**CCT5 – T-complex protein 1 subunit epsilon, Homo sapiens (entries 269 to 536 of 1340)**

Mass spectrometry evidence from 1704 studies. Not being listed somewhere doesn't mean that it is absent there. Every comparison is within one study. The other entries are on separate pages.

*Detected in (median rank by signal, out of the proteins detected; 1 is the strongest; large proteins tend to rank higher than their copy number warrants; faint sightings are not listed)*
bone marrow leukemic blasts — rank 110 of 2200 (1 study)
MDA-MB-231 cells — rank 150 of 4100 (40 studies, middle half 93 to 230)
RD cells — rank 200 of 7700 (2 studies, 85 to 320)
DKFZ-BT66 cells — rank 170 of 5700 (1 study)
MM6 cells — rank 180 of 5900 (1 study)
HPDE cells — rank 120 of 2500 (1 study)
HPAC cells — rank 110 of 2400 (3 studies, 110 to 180)
ECRF24 cells — rank 130 of 3300 (1 study)
SK-BR-3 cells — rank 170 of 5600 (3 studies, 63 to 240)
Mono-Mac-6 cells — rank 180 of 6000 (1 study)
N/TERT-1 keratinocytes — rank 200 of 6900 (1 study)
SCC13 cells — rank 160 of 4400 (1 study)
NCI-H1975 cells — rank 180 of 5500 (2 studies, 150 to 200)
T cells — rank 140 of 3700 (7 studies, 78 to 380)
SW48 cells — rank 140 of 3400 (1 study)
HSB-2 cells — rank 140 of 3300 (1 study)
iPS cells — rank 140 of 3400 (5 studies, 81 to 400)
ACHN cells — rank 140 of 3400 (1 study)
testis — rank 150 of 3900 (2 studies, 85 to 210)
HK-2 cells — rank 160 of 4600 (2 studies, 160 to 170)
NCI-H2030 cells — rank 180 of 5600 (2 studies, 110 to 250)
LUHMES cells — rank 160 of 4700 (2 studies, 110 to 220)
SK-N-BE(2) cells — rank 200 of 6600 (2 studies, 59 to 330)
BT12 cells — rank 120 of 2400 (1 study)
HepAD38 cells — rank 160 of 4400 (1 study)
bone marrow reticulocytes — rank 100 of 1700 (1 study)
SW1990 cells — rank 200 of 7000 (1 study)
MUTZ-3 cells — rank 160 of 4200 (1 study)
92-1 cells — rank 130 of 2900 (1 study)
CCRF-CEM cells — rank 150 of 3600 (1 study)
Huh7 cells — rank 200 of 6500 (14 studies, middle half 90 to 270)
KMS-34 cells — rank 170 of 4700 (1 study)
MDA-MB-436 cells — rank 99 of 1600 (1 study)
AsPC-1 cells — rank 160 of 4000 (3 studies, 90 to 200)
A549 cells — rank 190 of 6200 (33 studies, middle half 110 to 290)
dermal lymphatic endothelial cells — rank 170 of 4600 (1 study)
HFF-1 cells (Homo sapiens with Human betaherpesvirus 5) — rank 180 of 5100 (1 study)
naive T cells — rank 180 of 5400 (1 study)
Burkitt lymphoma tumor — rank 170 of 4900 (1 study)
22Rv1 cells — rank 180 of 5100 (9 studies, middle half 160 to 260)
astrocytes (Homo sapiens with Human immunodeficiency virus 1 with Severe acute respiratory syndrome coronavirus 2) — rank 190 of 5600 (1 study)
mesenchymal stem cells — rank 170 of 4800 (4 studies, 83 to 570)
LS174T cells — rank 170 of 4700 (2 studies, 110 to 230)
HFE cells — rank 100 of 1700 (1 study)
breast cell lines — rank 120 of 2300 (1 study)
MO3.13 cells — rank 110 of 1800 (4 studies, 43 to 190)
mammary xenograft tumor (Homo sapiens with Mus musculus) — rank 230 of 8100 (1 study)
blastocyst — rank 190 of 5800 (1 study)
T-ALL cells — rank 180 of 4800 (2 studies, 110 to 240)
neuroepithelial stem cells — rank 140 of 3200 (1 study)
stem cell-derived cerebral organoids — rank 190 of 5600 (1 study)
SH-SY5Y cells — rank 210 of 7100 (16 studies, middle half 85 to 280)
triple-negative breast cancer cells — rank 120 of 2300 (1 study)
NB1 cells — rank 230 of 8300 (2 studies, 97 to 370)
PSN1 cells — rank 240 of 8900 (1 study)
RPTEC/TERT1 cells — rank 150 of 3300 (2 studies, 140 to 160)
induced regulatory T cells — rank 150 of 3500 (1 study)
SEM cells — rank 230 of 8100 (1 study)
Caco-2 cells — rank 180 of 4500 (7 studies, 37 to 460)
MAST109 cells — rank 240 of 8700 (1 study)
myospheres — rank 130 of 2500 (1 study)
SQ20B cells — rank 150 of 3200 (1 study)
stem cell-derived cardiomyocyte aggregates — rank 160 of 4000 (1 study)
neural stem cell spheroids — rank 140 of 2600 (1 study)
PC-3 cells — rank 200 of 5800 (10 studies, middle half 100 to 360)
RPE1 cells — rank 140 of 3000 (6 studies, 120 to 210)
H4 cells — rank 190 of 5100 (1 study)
memory T cells — rank 200 of 5500 (1 study)
H1688 cells — rank 120 of 2200 (1 study)
brainstem organoids — rank 150 of 3000 (1 study)
HSMM-C3 cells — rank 170 of 4100 (1 study)
iPSC-derived neurons — rank 220 of 6800 (6 studies, 99 to 260)
Huh1 cells — rank 210 of 5900 (2 studies, 130 to 280)
organotypic epidermis — rank 220 of 6700 (1 study)
dermal microvascular endothelial cells — rank 220 of 6700 (2 studies, 72 to 370)
SW1463 cells — rank 250 of 8600 (1 study)
astrocytes — rank 170 of 4000 (3 studies, 140 to 280)
PC-3 and PC-3M cells — rank 140 of 2600 (1 study)
AMO-1 cells — rank 170 of 3900 (2 studies, 71 to 270)
trophoblast stem cells — rank 200 of 5200 (2 studies, 90 to 300)
Calu-3 cells — rank 240 of 7400 (2 studies, 160 to 320)
neurons — rank 210 of 5800 (1 study)
cerebral thrombus — rank 64 of 530 (1 study)
H226 cells — rank 160 of 3100 (1 study)
BeWo b30 cells — rank 180 of 4000 (1 study)
HCA2 fibroblasts — rank 120 of 2000 (1 study)
LN-229 cells — rank 130 of 2000 (2 studies, 91 to 160)
JSQ-3 cells — rank 160 of 3300 (1 study)
SK-MEL-239 cells — rank 200 of 4700 (1 study)
Hs 766T cells — rank 140 of 2400 (2 studies, 130 to 150)
A549 cells (Homo sapiens with Influenza A virus) — rank 240 of 7100 (4 studies, 120 to 360)
patient-derived tumoroids — rank 240 of 6600 (1 study)
skin-derived mast cells — rank 180 of 4100 (1 study)
SW1710 cells — rank 150 of 2500 (1 study)
double-positive cells — rank 220 of 5800 (1 study)
circulating osteoprogenitor cells — rank 160 of 2900 (1 study)
BT-20 cells — rank 230 of 6000 (2 studies, 110 to 340)
cancer-associated fibroblasts — rank 240 of 6700 (2 studies, 97 to 380)
PNT1A cells — rank 210 of 5300 (1 study)
KM12SM cells — rank 240 of 6700 (1 study)
glioma stem cells — rank 250 of 7000 (3 studies, 170 to 510)
A2780 cells — rank 230 of 6100 (4 studies, 72 to 550)
OCI-AML3 cells — rank 200 of 4300 (3 studies, 110 to 450)
RPMI-8226 cells — rank 210 of 4900 (3 studies, 140 to 340)
CD34+ bone marrow cells — rank 190 of 4100 (1 study)
Mast97 cells — rank 280 of 8700 (1 study)
hematopoietic stem cells — rank 180 of 3500 (1 study)
143B cells — rank 200 of 4500 (1 study)
internal thoracic artery endothelial cells — rank 160 of 3000 (1 study)
trophectoderm-like cells — rank 280 of 8600 (1 study)
C-33 A cells — rank 110 of 1400 (1 study)
OCI-AML2 cells — rank 220 of 5200 (2 studies, 110 to 330)
RH36 cells — rank 200 of 4300 (1 study)
SGBS preadipocytes — rank 160 of 2600 (1 study)
imBMEP-A cells — rank 180 of 3500 (1 study)
SUP-T1 cells — rank 160 of 2700 (2 studies, 130 to 190)
cortical neurons — rank 140 of 2200 (1 study)
HCC1937 cells — rank 200 of 4100 (1 study)
naive B cells — rank 180 of 3300 (2 studies, 120 to 230)
thymus — rank 170 of 3100 (1 study)
peripheral blood leukemia cells — rank 230 of 5600 (3 studies, 190 to 280)
aortic endothelial cells — rank 240 of 6100 (2 studies, 140 to 340)
acute myeloid leukemia cells — rank 200 of 4300 (1 study)
SUIT-2.028 cells — rank 130 of 1700 (1 study)
HEL cells — rank 230 of 5500 (1 study)
Caki-2 cells — rank 140 of 2100 (2 studies, 140 to 150)
H460 cells — rank 220 of 4800 (2 studies, 85 to 350)
myoblasts — rank 160 of 2700 (2 studies, 150 to 180)
retina — rank 200 of 4100 (2 studies, 140 to 260)
jejunal enteroids — rank 260 of 6700 (1 study)
tumor — rank 250 of 6200 (1 study)
RERF-LC-KJ cells — rank 180 of 3300 (1 study)
HEK293A cells — rank 210 of 4400 (1 study)
HEK293T cells (Homo sapiens with Human immunodeficiency virus 1) — rank 90 of 800 (1 study)
myoblasts (Homo sapiens with Zika virus) — rank 180 of 3300 (1 study)
A375R cells — rank 240 of 5600 (1 study)
Huh7 cells (Homo sapiens with Zika virus) — rank 140 of 1800 (1 study)
U251 cells — rank 240 of 5400 (3 studies, 140 to 360)
brain organoids (Homo sapiens with Oropouche virus) — rank 230 of 5200 (1 study)
KM12C cells — rank 260 of 6800 (1 study)
CHLA-266 cells — rank 170 of 2700 (1 study)
dental pulp stem cells — rank 210 of 4400 (1 study)
MKN45 cells — rank 160 of 2400 (1 study)
VM-Cub-1 cells — rank 160 of 2400 (1 study)
OE19 cells — rank 180 of 3200 (1 study)
EGI-1 cells — rank 250 of 5800 (1 study)
peripheral blood mononuclear cells — rank 250 of 5900 (5 studies, 220 to 360)
Tig120 fibroblasts — rank 190 of 3500 (1 study)
Huh7 cells (Homo sapiens with Poliovirus) — rank 140 of 1800 (1 study)
OPM-2 cells — rank 290 of 8100 (1 study)
telencephalic organoids — rank 250 of 5900 (1 study)
HepG2 cells — rank 250 of 5800 (21 studies, middle half 130 to 340)
iPSC-derived dopaminergic neurons — rank 300 of 8800 (1 study)
LOUCY cells — rank 200 of 3600 (1 study)
CHME3 cells — rank 200 of 3800 (1 study)
umbilical cord blood — rank 150 of 2200 (1 study)
brain endothelial cells — rank 300 of 8500 (1 study)
HT-29 cells — rank 280 of 7100 (6 studies, 89 to 1300)
MCF10A cells — rank 190 of 3400 (11 studies, middle half 130 to 360)
trophectoderm stem cells — rank 180 of 3000 (1 study)
VCaP cells — rank 260 of 6300 (2 studies, 230 to 300)
ML-2 cells — rank 250 of 5800 (1 study)
iPSC-derived podocytes — rank 190 of 3400 (1 study)
keratinocytes — rank 210 of 4100 (6 studies, 100 to 360)
LN-18 cells — rank 160 of 2300 (1 study)
ChiPS4 cells — rank 210 of 3900 (1 study)
NCH82 cells — rank 170 of 2600 (1 study)
ACH-3P cells — rank 170 of 2600 (1 study)
MCF7 cells — rank 220 of 4100 (38 studies, middle half 160 to 310)
brain microvascular endothelial cells — rank 240 of 4900 (5 studies, 180 to 560)
HD-MB03 cells — rank 220 of 4300 (2 studies, 180 to 270)
SK-MEL-2 cells — rank 280 of 6600 (1 study)
ES-2 cells — rank 240 of 4800 (1 study)
lung microvascular endothelial cells — rank 230 of 4600 (1 study)
umbilical vein endothelial cells — rank 220 of 4100 (6 studies, 82 to 550)
cerebral organoids — rank 250 of 5400 (9 studies, middle half 100 to 370)
B cells — rank 190 of 2900 (3 studies, 160 to 280)
ovarian tumor — rank 300 of 7300 (3 studies, 230 to 610)
H1299 cells — rank 300 of 7300 (3 studies, 150 to 350)
VL-17A cells — rank 270 of 6100 (1 study)
U-87 MG cells — rank 250 of 5200 (4 studies, 110 to 430)
neural progenitor cells — rank 260 of 5700 (5 studies, 50 to 310)
BT-474 cells — rank 270 of 5800 (4 studies, 140 to 470)
sperm — rank 200 of 3300 (8 studies, middle half 170 to 250)
PL45 cells — rank 180 of 2500 (1 study)
MM.1S cells — rank 270 of 5600 (8 studies, middle half 180 to 320)
Merkel cell carcinoma xenograft tumor (Homo sapiens with Mus musculus) — rank 370 of 11000 (1 study)
LP-1 cells — rank 320 of 8100 (1 study)
head and neck squamous cell carcinoma tumor — rank 340 of 9200 (1 study)
iPSC-derived cortical neurons — rank 270 of 5500 (2 studies, 100 to 430)
intervertebral disc — rank 140 of 1400 (1 study)
iPSC-derived microglia — rank 290 of 6500 (3 studies, 120 to 710)
iPSC-derived cardioids — rank 250 of 4600 (1 study)
SK-OV-3 cells — rank 210 of 3400 (6 studies, 130 to 440)
foreskin fibroblasts — rank 200 of 3000 (3 studies, 170 to 210)
adipose-derived stem cells — rank 200 of 3100 (1 study)
HUVEC — rank 290 of 6000 (7 studies, 65 to 460)
WI-38 cells — rank 180 of 2500 (1 study)
PANC-1 and stellate cell co-culture — rank 170 of 2200 (1 study)
HSC-6 cells — rank 210 of 3200 (1 study)
bronchial epithelial cells (Homo sapiens with Severe acute respiratory syndrome-related coronavirus) — rank 270 of 5400 (1 study)
hESC-derived organoids — rank 310 of 7200 (1 study)
pancreatic β-like cell spheroids — rank 180 of 2400 (1 study)
iPSC-derived cardiomyocytes — rank 250 of 4600 (8 studies, middle half 160 to 390)
low-density neutrophils — rank 210 of 3200 (1 study)
HMEC-1 cells — rank 220 of 3300 (1 study)
ovarian carcinoma — rank 250 of 4400 (1 study)
fibroblasts — rank 280 of 5700 (6 studies, 67 to 550)
lung endothelial cells — rank 350 of 8500 (1 study)
Huh7 xenograft tumor (Homo sapiens with Mus musculus) — rank 250 of 4400 (1 study)
NCI-H23 cells — rank 280 of 5400 (2 studies, 260 to 300)
MV4-11 cells — rank 300 of 6300 (6 studies, 100 to 560)
Hs68 cells — rank 130 of 1200 (1 study)
SK-N-BE(2)-C cells — rank 260 of 4700 (1 study)
induced neurons — rank 290 of 5900 (5 studies, 110 to 390)
JHOC-5 cells — rank 320 of 6900 (2 studies, 290 to 350)
colon organoids — rank 220 of 3300 (3 studies, 170 to 280)
KM12 cells — rank 290 of 5500 (2 studies, 130 to 440)
medulloblastoma — rank 340 of 7700 (2 studies, 180 to 500)
EA.hy926 cells — rank 350 of 7900 (2 studies, 330 to 360)
HPAF-II cells — rank 200 of 2700 (3 studies, 140 to 310)
endothelial colony forming cells — rank 360 of 8300 (1 study)
podocytes — rank 200 of 2700 (2 studies, 120 to 280)
bronchial epithelial cells (Homo sapiens with Severe acute respiratory syndrome coronavirus 2) — rank 290 of 5400 (1 study)
skin organoid epidermis — rank 330 of 7100 (1 study)
peripheral blood leukocytes — rank 250 of 4100 (1 study)
NT2 cells — rank 310 of 6100 (2 studies, 260 to 360)
granulosa cells — rank 250 of 4000 (4 studies, 150 to 690)
RMG-1 cells — rank 200 of 2500 (1 study)
AML blasts — rank 300 of 5800 (2 studies, 260 to 340)
limbal epithelial stem cells — rank 260 of 4100 (1 study)
CD3+ T cells — rank 220 of 3100 (1 study)
NBL-S cells — rank 250 of 3900 (1 study)
IMR-90 cells — rank 350 of 7500 (1 study)
prostate cancer cells — rank 340 of 7100 (3 studies, 170 to 340)
conventional CD4+ T cells — rank 220 of 3000 (1 study)
neural stem cells — rank 370 of 8400 (2 studies, 340 to 400)
pancreatic cancer cells — rank 320 of 6300 (3 studies, 270 to 740)
kidney endothelial cells — rank 370 of 8500 (1 study)
epidermal keratinocytes — rank 220 of 2900 (3 studies, 24 to 260)
meibomian gland carcinoma cells — rank 250 of 3800 (1 study)
alveolar type 2 epithelial cells — rank 210 of 2600 (1 study)
hepatic stellate cells — rank 330 of 6400 (1 study)
HEK293T cells (Homo sapiens with Human immunodeficiency virus 2) — rank 120 of 820 (1 study)
IMR-32 cells — rank 230 of 3200 (1 study)
peripheral blood AML blasts — rank 310 of 5500 (1 study)
HCC827 cells — rank 280 of 4500 (2 studies, 86 to 470)
liver endothelial cells — rank 380 of 8400 (1 study)
UMRC-2 cells — rank 200 of 2400 (1 study)
MDA-MB-415 cells — rank 270 of 4000 (1 study)
kidney tubulointerstitium — rank 350 of 6800 (1 study)
cardiac endothelial cells — rank 390 of 8400 (1 study)
Capan-2 cells — rank 210 of 2400 (3 studies, 200 to 360)
pancreatic ductal adenocarcinoma cells — rank 160 of 1400 (1 study)
HaCaT cells — rank 200 of 2200 (10 studies, middle half 140 to 330)
coronary artery endothelial cells — rank 270 of 3900 (4 studies, 160 to 310)
Purkinje cells — rank 250 of 3400 (1 study)
KCNR cells — rank 400 of 8700 (1 study)
liver spheroids — rank 260 of 3700 (2 studies, 250 to 280)
cortical plate — rank 220 of 2600 (1 study)
blood outgrowth endothelial cells — rank 390 of 8300 (1 study)
skeletal muscle myotubes — rank 250 of 3400 (2 studies, 140 to 370)
LNCaP cells — rank 310 of 5000 (8 studies, middle half 210 to 330)
pluripotent stem cells — rank 330 of 5600 (1 study)
CFPAC-1 cells — rank 200 of 2200 (2 studies, 180 to 230)
glioblastoma — rank 260 of 3400 (8 studies, middle half 160 to 320)
CD4+ T cells — rank 310 of 5200 (4 studies, 110 to 1100)
OE33 cells — rank 300 of 4600 (2 studies, 140 to 450)